## Homo sapiens U7 snRNA-associated Sm-like protein LSm10 (LSM10) [Q969L4]

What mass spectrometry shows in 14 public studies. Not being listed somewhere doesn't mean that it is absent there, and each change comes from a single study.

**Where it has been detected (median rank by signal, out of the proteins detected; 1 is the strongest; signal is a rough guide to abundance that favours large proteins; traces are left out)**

iPSC-derived dopaminergic neurons — no. 1500 of 8800 (1 study)
telencephalic organoids — no. 3900 of 5900 (1 study)
A549 cells — no. 5300 of 7900 (1 study)
HEK293T cells — no. 5500 of 8300 (2 studies, 5400 to 5600)
PC-3 cells — no. 6100 of 9000 (1 study)
T-REx-293 cells — no. 6100 of 8900 (1 study)

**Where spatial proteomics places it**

nucleus — NCI-H727 cells

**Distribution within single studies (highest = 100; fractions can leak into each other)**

DND-41 cells 100, HPB-ALL cells 83, Jurkat cells 71, BE-13 cells 70, down to KARPAS-45 cells 29

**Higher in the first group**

heat shock vs control, in crude chromatin fraction of human HEK293 cells: 1.9-fold (n=3)
heat shock followed by recovery vs control, in crude chromatin fraction of human HEK293 cells: 1.8-fold (n=3)

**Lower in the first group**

ferric ammonium citrate vs vehicle, in human HEK-293 cells: 1.6-fold (n=3)
Torin2 (24 h) vs DMSO, in human HMC3 microglial cells: 1.6-fold (n=3)
long-term estrogen-deprived (LTED) cells in their own estrogen-free medium vs parental cells in normal medium, in human MCF7 breast cancer cells: quantified only in parental (n=3)

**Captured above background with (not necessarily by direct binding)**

cZNF292 circRNA probe pull-down vs control probe pull-down, in 2'O-Me RNA antisense affinity purifications from human umbilical vein endothelial cells (HUVEC) lysates: 4.2-fold (n=8)